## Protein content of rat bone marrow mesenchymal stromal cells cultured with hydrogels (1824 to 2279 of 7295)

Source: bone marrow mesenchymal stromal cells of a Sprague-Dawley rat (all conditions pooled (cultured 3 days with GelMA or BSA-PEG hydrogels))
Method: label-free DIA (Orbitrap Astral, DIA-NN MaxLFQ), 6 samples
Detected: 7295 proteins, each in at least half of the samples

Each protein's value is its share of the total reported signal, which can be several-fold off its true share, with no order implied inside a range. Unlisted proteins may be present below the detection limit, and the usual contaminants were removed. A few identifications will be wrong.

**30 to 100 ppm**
gene	protein
AABR07021465.2	Elongation factor 1-alpha
AABR07034438.1	UBX domain protein 7
AABR07071101.1	Peptidyl-cysteine S-nitrosylase GAPDH
Aacs	Acetoacetyl-CoA synthetase
Abcc1	Multidrug resistance-associated protein 1
Abce1	ATP binding cassette subfamily E member 1
Abcf2	ATP binding cassette subfamily F member 2
Abi1	Abl-interactor 1
Acad8	Acyl-CoA dehydrogenase family, member 8
Acot1	Acyl-coenzyme A thioesterase 1
Acot2	Acyl-coenzyme A thioesterase 2, mitochondrial
Acot3	Acyl-CoA thioesterase 3
Acot4	Acyl-CoA thioesterase 4
Acox1	Acyl-coenzyme A oxidase
Acp1	Low molecular weight phosphotyrosine protein phosphatase
Acsf2	Medium-chain acyl-CoA ligase ACSF2, mitochondrial
Acsl4	Long-chain-fatty-acid--CoA ligase 4
Actl6a	Actin-like 6A
Adamts1	A disintegrin and metalloproteinase with thrombospondin motifs 1
Adprs	ADP-ribosylhydrolase ARH3
Aebp1	Adipocyte enhancer-binding protein 1
Agk	Acylglycerol kinase, mitochondrial
Ahsa1	Activator of Hsp90 ATPase activity 1
Akap2	A-kinase anchor protein 2
Amdhd2	N-acetylglucosamine-6-phosphate deacetylase
Anapc1	Anaphase promoting complex subunit 1
Anapc2	Anaphase-promoting complex subunit 2
Ankrd28	Ankyrin repeat domain 28
Ano6	Anoctamin
Antxr1	Anthrax toxin receptor 1
Ap3b1	AP-3 complex subunit beta
Apeh	Acylamino-acid-releasing enzyme
Apex1	DNA repair nuclease/redox regulator APEX1
Apool	MICOS complex subunit
Appl1	Adaptor protein, phosphotyrosine interacting with PH domain and leucine zipper 1
Arfgap1	ADP-ribosylation factor GTPase-activating protein 1
Arfgef1	Brefeldin A-inhibited guanine nucleotide-exchange protein 1
Arglu1	Arginine and glutamate-rich protein 1
Arhgef7	Rho guanine nucleotide exchange factor 7
Armc8	Armadillo repeat-containing protein 8
Arpp19	cAMP-regulated phosphoprotein 19
Atox1	Copper transport protein ATOX1
Atxn2l	Ataxin 2-like
B4galt7	Beta-1,4-galactosyltransferase
Bag3	BAG cochaperone 3
Bak1	BCL2-antagonist/killer 1
Baz1b	Bromodomain adjacent to zinc finger domain, 1B
Bcas2	Pre-mRNA-splicing factor SPF27
Bckdhb	2-oxoisovalerate dehydrogenase subunit beta, mitochondrial
Bcl2l13	Bcl2-like 13
Bdh2	Dehydrogenase/reductase SDR family member 6
Bop1	Ribosome biogenesis protein BOP1
Borcs5	BLOC-1-related complex subunit 5
Brix1	Ribosome biogenesis protein BRX1 homolog
Brk1	BRICK1 subunit of SCAR/WAVE actin nucleating complex
C1h11orf58	Small acidic protein
C1qtnf3	C1q and TNF related 3
C3	Complement C3
Camk1	Calcium/calmodulin-dependent protein kinase type 1
Camk2a	calcium/calmodulin-dependent protein kinase
Cars1	Cysteine--tRNA ligase, cytoplasmic
Cbr1	Carbonyl reductase [NADPH] 1
Cbx5	Cbx5 protein
Ccar2	Cell cycle and apoptosis regulator 2
Ccdc22	Coiled-coil domain-containing protein 22
Ccdc47	PAT complex subunit CCDC47
Cd1d1	CD1d1 molecule
Cdc42bpb	Serine/threonine-protein kinase MRCK beta
Cdc42ep1	Cdc42 effector protein 1
Cdc5l	Cell division cycle 5-like protein
Cgref1	Cell growth regulator with EF hand domain protein 1
Champ1	Chromosome alignment maintaining phosphoprotein 1
Chd4	DNA helicase
Chmp1b2	Charged multivesicular body protein 1B2
Chmp3	Charged multivesicular body protein 3
Chmp5	Charged multivesicular body protein 5
Chp1	Calcineurin B homologous protein 1
Chtopl1	Chromatin target of PRMT1-like 1
Cisd1	CDGSH iron-sulfur domain-containing protein 2
Cisd2	CDGSH iron-sulfur domain-containing protein 2
Ckb	Creatine kinase B-type
Clcn7	H(+)/Cl(-) exchange transporter 7
Clpx	ATP-dependent clpX-like chaperone, mitochondrial
Cmas	N-acylneuraminate cytidylyltransferase
Cndp2	Cytosolic non-specific dipeptidase
Coa3	Cytochrome c oxidase assembly factor 3
Cog6	Conserved oligomeric Golgi complex subunit 6
Cope	Coatomer subunit epsilon
Cops2	COP9 signalosome complex subunit 2
Cops4	COP9 signalosome complex subunit 4
Cops5	COP9 signalosome subunit 5
Cox7a2l	Cytochrome c oxidase subunit 7A2 like
Cpox	Oxygen-dependent coproporphyrinogen-III oxidase, mitochondrial
Cpxm2	Carboxypeptidase X (M14 family), member 2
Crat	Carnitine O-acetyltransferase
Crip1	Cysteine-rich protein 1
Crip2	Cysteine-rich protein 2
Crmp1	Dihydropyrimidinase-related protein 1
Csnk2a1	Casein kinase II subunit alpha
Ctbp1	C-terminal binding protein 1
Cybc1	Cytochrome b-245 chaperone 1
Cyp20a1	Cytochrome P450 20A1
Cyp51a1	Lanosterol 14-alpha demethylase
Cyrib	CYFIP related Rac1 interactor B
Dcakd	Dephospho-CoA kinase domain-containing protein
Dclk1	non-specific serine/threonine protein kinase
Ddr2	receptor protein-tyrosine kinase
Ddx23	RNA helicase
Ddx6	RNA helicase
Decr1	2,4-dienoyl-CoA reductase [(3E)-enoyl-CoA-producing], mitochondrial
Dguok	Deoxyguanosine kinase
Dhcr7	7-dehydrocholesterol reductase
Dhrs7	Dehydrogenase/reductase 7
Dhrs7b	Dehydrogenase/reductase SDR family member 7B
Dnajb4	DnaJ heat shock protein family (Hsp40) member B4
Dnajc1	DnaJ heat shock protein family (Hsp40) member C1
Dnm2	dynamin GTPase
Drg2	Developmentally regulated GTP binding protein 2
Dse	Dermatan sulfate epimerase
Dync1i2	Cytoplasmic dynein 1 intermediate chain 2
Dynlt1	Dynein light chain Tctex-type 1
Dysf	Dysferlin
Ece1	Endothelin-converting enzyme 1
Eci2	Enoyl-CoA delta isomerase 2
Ecpas	Ecm29 proteasome adaptor and scaffold
Eea1	Early endosome antigen 1
Eef1e1	Eukaryotic translation elongation factor 1 epsilon 1
Eif1a	Eukaryotic translation initiation factor 4C
Eif1b	Eukaryotic translation initiation factor 1B
Eif3e	Eukaryotic translation initiation factor 3 subunit E
Eif3k	Eukaryotic translation initiation factor 3 subunit K
Eif3m	Eukaryotic translation initiation factor 3 subunit M
Eif4ebp1	Eukaryotic translation initiation factor 4E-binding protein 1
Eif4g2	Eukaryotic translation initiation factor 4 gamma 2
Eif5b	Eukaryotic translation initiation factor 5B
Emp3	Epithelial membrane protein 3
Enah	ENAH, actin regulator
ENSRNOG00000069260	Cytosol aminopeptidase domain-containing protein
Eny2	Transcription and mRNA export factor ENY2
Erap1	Aminopeptidase
Erlin2	Erlin-2
Etfdh	Electron transfer flavoprotein-ubiquinone oxidoreductase, mitochondrial
Exosc10	Exosome complex component 10
Fam98a	Protein FAM98A
Fam98b	Family with sequence similarity 98, member B
Fap	Fibroblast activation protein, alpha
Far1	Fatty acyl-CoA reductase
Fblim1	Filamin binding LIM protein 1
Fech	Ferrochelatase
Fhl3	Four and a half LIM domains 3
Fkbp15	peptidylprolyl isomerase
Flii	FLII, actin remodeling protein
Frrs1	Ferric-chelate reductase 1
Fubp1	Far upstream element-binding protein 1
G6pc1	Glucose-6-phosphatase catalytic subunit 1
Galk2	N-acetylgalactosamine kinase
Gart	Trifunctional purine biosynthetic protein adenosine-3
Gas6	Growth arrest specific 6
Gcdh	Glutaryl-CoA dehydrogenase, mitochondrial
Gfm1	Elongation factor G, mitochondrial
Gmppb	GDP-mannose pyrophosphorylase B
Gmps	GMP synthase [glutamine-hydrolyzing]
Gna11	Guanine nucleotide-binding protein subunit alpha-11
Golim4	Golgi integral membrane protein 4
Golt1b	Golgi transport 1B
Gopc	Golgi associated PDZ and coiled-coil motif containing
Gorasp1	Golgi reassembly-stacking protein 1
Gpkow	G-patch domain and KOW motifs-containing protein
Gpx4	Phospholipid hydroperoxide glutathione peroxidase
Grb2	Growth factor receptor-bound protein 2
Gsdmd	Gasdermin D
Gspt2	G1 to S phase transition 2
Gulp1	PTB domain-containing engulfment adapter protein 1
Gys1	Glycogen [starch] synthase, muscle
Hcfc1	Host cell factor 1
Hgs	Hepatocyte growth factor-regulated tyrosine kinase substrate
Hmgcl	Hydroxymethylglutaryl-CoA lyase, mitochondrial
Hnrnpa1-ps20	Heterogeneous nuclear ribonucleoprotein A1, pseudogene 20
Hnrnph3	Heterogeneous nuclear ribonucleoprotein H3
Hras	GTPase HRas
Hsd17b7	3-keto-steroid reductase/17-beta-hydroxysteroid dehydrogenase 7
Hspa13	Heat shock 70 kDa protein 13
Hsph1	Heat shock protein 105 kDa
Htra2	HtrA serine peptidase 2
Hypk	Huntingtin interacting protein K
Idh3g	Isocitrate dehydrogenase [NAD] subunit gamma 1, mitochondrial
Ifitm2	Interferon induced transmembrane protein 2
Igf2bp3	Insulin-like growth factor 2 mRNA binding protein 3
Irf2bp2	Interferon regulatory factor 2 binding protein 2
Ist1	IST1 homolog
Itga8	Integrin subunit alpha 8
Itsn1	Intersectin 1
Itsn2	Intersectin 2
Kdsr	3-dehydrosphinganine reductase
Kif5c	Kinesin heavy chain isoform 5C
Kpna6	Importin subunit alpha
Lama3	Laminin subunit alpha 3
Lamb1	Laminin subunit beta 1
Larp1	La ribonucleoprotein 1, translational regulator
Lin7a	Protein lin-7 homolog A
Lin7c	Protein lin-7 homolog C
Lmcd1	LIM and cysteine-rich domains 1
Lmo7	LIM domain 7
Lpar1	Lysophosphatidic acid receptor 1
Lsm12	LSM12 homolog
Lsm2	U6 snRNA-associated Sm-like protein LSm2
Lsm3	U6 snRNA-associated Sm-like protein LSm3
Lsm4	U6 snRNA-associated Sm-like protein LSm4
Lsp1	Lymphocyte-specific protein 1
Maob	Amine oxidase [flavin-containing] B
Map1lc3b	Microtubule-associated protein 1 light chain 3 beta
Map7d1	MAP7 domain-containing protein 1
Mat2b	Methionine adenosyltransferase 2 subunit beta
Mavs	Mitochondrial antiviral-signaling protein
Mccc2	methylcrotonoyl-CoA carboxylase
Mcfd2	Multiple coagulation factor deficiency protein 2 homolog
Mgat1	Alpha-1,3-mannosyl-glycoprotein 2-beta-N-acetylglucosaminyltransferase
Mical2	[F-actin]-monooxygenase MICAL2
Micos10	MICOS complex subunit Mic10
Mipep	Mitochondrial intermediate peptidase
Mix23	Protein MIX23
Mmp15	Matrix metallopeptidase 15
Mmut	Methylmalonyl-CoA mutase, mitochondrial
Morc3	MORC family CW-type zinc finger 3
Mpst	3-mercaptopyruvate sulfurtransferase
Mri1	Methylthioribose-1-phosphate isomerase
Mrps23	Mitochondrial ribosomal protein S23
Mt-nd5	NADH-ubiquinone oxidoreductase chain 5
Mtap	S-methyl-5'-thioadenosine phosphorylase
Mtarc2	Mitochondrial amidoxime reducing component 2
Mtch1	Mitochondrial carrier 1
Mthfd1	C-1-tetrahydrofolate synthase, cytoplasmic
Mthfd1l	formate--tetrahydrofolate ligase
Mtrex	Mtr4 exosome RNA helicase
Mtx2	Metaxin 2
Mxra8	Matrix remodeling-associated protein 8
Myef2	Myelin expression factor 2
Myh14	Myosin heavy chain 14
Myo1e	Unconventional myosin-Ie
Nagk	N-acetyl-D-glucosamine kinase
Naglu	N-acetyl-alpha-glucosaminidase
Napa	NSF attachment protein alpha
Ndrg2	Protein NDRG2
Ndufb4	NADH dehydrogenase [ubiquinone] 1 beta subcomplex subunit 4
Ndufb7	NADH dehydrogenase [ubiquinone] 1 beta subcomplex subunit 7
Ndufs7	NADH dehydrogenase [ubiquinone] iron-sulfur protein 7, mitochondrial
Nedd4	NEDD4 E3 ubiquitin protein ligase
Nek9	non-specific serine/threonine protein kinase
Nfs1	Cysteine desulfurase
Nhp2	H/ACA ribonucleoprotein complex subunit 2
Nipsnap1	Nipsnap homolog 1
Nipsnap3a	Nipsnap homolog 3A (C. elegans)
Nit1	Deaminated glutathione amidase
Nmt1	Glycylpeptide N-tetradecanoyltransferase 1
Nnt	proton-translocating NAD(P)(+) transhydrogenase
Npc1	NPC intracellular cholesterol transporter 1
Nploc4	Nuclear protein localization protein 4 homolog
Nrp1	Neuropilin
Nrp2	Neuropilin
Nsdhl	Sterol-4-alpha-carboxylate 3-dehydrogenase, decarboxylating
Numa1	Nuclear mitotic apparatus protein 1
Numb	Protein numb homolog
Nup93	Nuclear pore complex protein Nup93
Opa1	Dynamin-like 120 kDa protein, mitochondrial
Ostf1	Osteoclast-stimulating factor 1
Oxsm	3-oxoacyl-[acyl-carrier-protein] synthase, mitochondrial
Oxsr1	Serine/threonine-protein kinase OSR1
Pabpc4-ps1	Polyadenylate-binding protein
Pabpn1	Poly(A) binding protein, nuclear 1
Pacsin3	Protein kinase C and casein kinase substrate in neurons 3
Pbdc1	Polysaccharide biosynthesis domain containing 1
Pcyox1l	Pcyox1l protein
Pdap1	28 kDa heat- and acid-stable phosphoprotein
Pdcd5	Programmed cell death 5
Pdp1	[Pyruvate dehydrogenase [acetyl-transferring]]-phosphatase 1, mitochondrial
Pdpr	Pyruvate dehydrogenase phosphatase regulatory subunit
Peak1	Pseudopodium-enriched atypical kinase 1
Pfdn1	Prefoldin subunit 1
Pfdn2	Prefoldin subunit 2
Pfkl	ATP-dependent 6-phosphofructokinase, liver type
Pgam5	Serine/threonine-protein phosphatase PGAM5, mitochondrial
Pgghg	Protein-glucosylgalactosylhydroxylysine glucosidase
Pgm1	Phosphoglucomutase-1
Pgm3	Phosphoacetylglucosamine mutase
Phf5a	PHD finger-like domain-containing protein 5A
Phldb2	Pleckstrin homology-like domain, family B, member 2
Pias2	Protein inhibitor of activated STAT, 2
Pla2g15	Lysosomal phospholipase A and acyltransferase
Plcd1	Phosphoinositide phospholipase C
Plin4	Perilipin 4
Plscr3	Phospholipid scramblase 3
Pnn	Pinin
Poldip2	DNA polymerase delta interacting protein 2
Polr1c	DNA-directed RNA polymerases I and III subunit RPAC1
Polr2a	DNA-directed RNA polymerase subunit
Polr2c	RNA polymerase II subunit C
Polr3d	RNA polymerase III subunit D
Ppil1	Peptidyl-prolyl cis-trans isomerase
Ppm1g	Protein phosphatase 1G
Ppp1cc	Serine/threonine-protein phosphatase PP1-gamma catalytic subunit
Ppp2ca	Serine/threonine-protein phosphatase 2A catalytic subunit alpha isoform
Ppp3r1	Calcineurin subunit B type 1
Ppp5c	Serine/threonine-protein phosphatase 5
Prep	Prolyl endopeptidase
Prnp	Major prion protein
Prp4k	Serine/threonine-protein kinase PRP4 homolog
Prpf3	U4/U6 small nuclear ribonucleoprotein Prp3
Prpf6	Pre-mRNA-processing factor 6
Prps1l1	ribose-phosphate diphosphokinase
Prps1l3	Ribose-phosphate pyrophosphokinase 1
Prss23	Serine protease 23
Psmd1	26S proteasome non-ATPase regulatory subunit 1
Psmd5	26S proteasome non-ATPase regulatory subunit 5
Psme2	Proteasome activator complex subunit 2
Pspc1	Paraspeckle component 1
Ptbp3	Polypyrimidine tract-binding protein 3
Ptgr3	Prostaglandin reductase 3
Ptpa	Serine/threonine-protein phosphatase 2A activator
Ptpn9	Tyrosine-protein phosphatase non-receptor type 9
Ptpra	Receptor-type tyrosine-protein phosphatase alpha
Purb	Transcriptional regulator protein Pur-beta
Purb	Purine rich element binding protein B
Pvr	PVR cell adhesion molecule
Pycr3	Pyrroline-5-carboxylate reductase 3
Pygl	Glycogen phosphorylase, liver form
Q642A4	UPF0598 protein C8orf82 homolog
Rab1b	Ras-related protein Rab-1B
Rab34	Ras-related protein Rab-34
Rab5b	small monomeric GTPase
Rab5if	RAB5 interacting factor
Rabac1	Prenylated Rab acceptor protein 1
Rae1	mRNA export factor
Rala	Ras-related protein Ral-A
Ranbp2	RAN binding protein 2
Ranbp3	RAN binding protein 3
Rbfox1	RNA binding protein fox-1 homolog 1
Rbm17	Splicing factor 45
Rbm25	RNA binding motif protein 25-like 1
Rbx1	cullin-RING-type E3 NEDD8 transferase
Rcc2	Regulator of chromosome condensation 2
Renbp	N-acylglucosamine 2-epimerase
Rmdn3	Regulator of microtubule dynamics protein 3
Rnaseh2a	Ribonuclease H2 subunit A
Rock2	Rho-associated protein kinase
Rps26l4	40S ribosomal protein S26
Rsl1d1	Ribosomal L1 domain containing 1
Ruvbl2	RuvB-like helicase
Scamp1	Secretory carrier-associated membrane protein 1
Scd1	Acyl-CoA desaturase 1
Sdc4	Syndecan-4
Sdcbp	Syntenin-1
Sdhc	Succinate dehydrogenase cytochrome b560 subunit, mitochondrial
Sec24c	SEC24 homolog C, COPII coat complex component
Sec62	Translocation protein SEC62
Sec63	SEC63 homolog, protein translocation regulator
Sel1l	SEL1L adaptor subunit of ERAD E3 ubiquitin ligase
Serpina3n	Serine protease inhibitor A3N
Serping1	Plasma protease C1 inhibitor
Sf3a3	Splicing factor 3a, subunit 3
Sgce	Epsilon-sarcoglycan
Sgta	Small glutamine-rich tetratricopeptide repeat-containing protein alpha
Sh3pxd2b	SH3 and PX domains 2B
Sigmar1	Sigma non-opioid intracellular receptor 1
Sirt5	NAD-dependent protein deacylase sirtuin-5, mitochondrial
Skic8	Superkiller complex protein 8
Slc25a12	Electrogenic aspartate/glutamate antiporter SLC25A12, mitochondrial
Slc25a19	Mitochondrial thiamine pyrophosphate carrier
Slc35b2	Adenosine 3'-phospho 5'-phosphosulfate transporter 1
Slc39a14	Metal cation symporter ZIP14
Slc44a2	Choline transporter-like protein
Slc66a3	Solute carrier family 66 member 3
Slc7a2	Cationic amino acid transporter 2
Smarcc2	SWI/SNF related, matrix associated, actin dependent regulator of chromatin, subfamily c, member 2
Smarce1	SWI/SNF related, matrix associated, actin dependent regulator of chromatin, subfamily e, member 1
Snrpa1	Small nuclear ribonucleoprotein polypeptide A'
Snw1	SNW domain-containing protein 1
Snx1	Sorting nexin-1
Snx18	Sorting nexin
Snx5	Sorting nexin-5
Specc1l	Cytospin-A
Spns1	Protein spinster homolog 1
Sppl2a	Signal peptide peptidase-like 2A
Src	Proto-oncogene tyrosine-protein kinase Src
Srek1	Splicing regulatory glutamic acid and lysine rich protein 1
Srm	Spermidine synthase
Srp54	Signal recognition particle subunit SRP54
Srp72	Signal recognition particle subunit SRP72
Srp9	Signal recognition particle 9 kDa protein
Srpra	SRP receptor subunit alpha
Srrm1	Serine and arginine repetitive matrix 1
Srsf9	Serine/arginine-rich splicing factor 9
Stam	Signal transducing adaptor molecule
Stom	Stomatin
Stx12	Syntaxin-12
Sub1	Activated RNA polymerase II transcriptional coactivator p15
Sult1a1	Sulfotransferase 1A1
Sun2	Sad1 and UNC84 domain containing 2
Suox	Sulfite oxidase, mitochondrial
Syne2	Spectrin repeat containing nuclear envelope protein 2
Synpo	Synaptopodin
Tapt1	Transmembrane anterior posterior transformation 1
Tars2	Threonine--tRNA ligase, mitochondrial
Tcirg1	V-type proton ATPase subunit a
Tead3	Transcriptional enhancer factor TEF-5
Tes	Testin
Tex264	Testis expressed 264
Tfam	Transcription factor A, mitochondrial
Thoc1	THO complex subunit 1
Thop1	Thimet oligopeptidase
Timm10	Mitochondrial import inner membrane translocase subunit Tim10
Timm44	Mitochondrial import inner membrane translocase subunit TIM44
Timm50	Mitochondrial import inner membrane translocase subunit TIM50
Tmbim6	Bax inhibitor 1
Tmem106b	Transmembrane protein 106B
Tmem115	Transmembrane protein 115
Tmem167b	Protein kish
Tmem33	Transmembrane protein 33
Tmtc3	dolichyl-phosphate-mannose--protein mannosyltransferase
Tmx4	Thioredoxin-related transmembrane protein 4
Tnpo2	Transportin 2
Tollip	Toll-interacting protein
Tom1	Target of myb1 membrane trafficking protein
Top2b	DNA topoisomerase 2
Tpbg	Trophoblast glycoprotein
Tprg1l	Tumor protein p63-regulated gene 1-like protein
Trappc3	Trafficking protein particle complex subunit 3
Trim25	Tripartite motif-containing 25
Tsc1	Hamartin
Tsfm	Elongation factor Ts, mitochondrial
Tspan18	Tetraspanin
Ttgn1	Trans-Golgi network integral membrane protein TGN38
Twsg1	Twisted gastrulation BMP signaling modulator 1
Txn2	Thioredoxin, mitochondrial
Txnrd1	Thioredoxin reductase 1, cytoplasmic
Uba5	Ubiquitin-like modifier-activating enzyme 5
Ubap2l	Ubiquitin associated protein 2-like
Ubqln1	Ubiquilin 1
Uchl1	Ubiquitin carboxyl-terminal hydrolase isozyme L1
Uchl3	Ubiquitin carboxyl-terminal hydrolase isozyme L3
Upf1	UPF1, RNA helicase and ATPase
Usp10	Ubiquitin carboxyl-terminal hydrolase 10
Vasn	Vasorin
Vrk1	non-specific serine/threonine protein kinase
Vta1	Vesicle trafficking 1
Vwa8	von Willebrand factor A domain containing 8
Wasf2	Wiskott-Aldrich syndrome protein family member
Wbp11	WW domain-binding protein 11
Wls	Protein wntless homolog
Xpo1	Exportin-1
Xrcc5	X-ray repair cross-complementing protein 5
Xrn2	5'-3' exoribonuclease
Yes1	Tyrosine-protein kinase
Yipf3	Protein YIPF3
Zfr	Zinc finger RNA-binding protein
Zmat2	histidine--tRNA ligase
Zng1	Zinc-regulated GTPase metalloprotein activator 1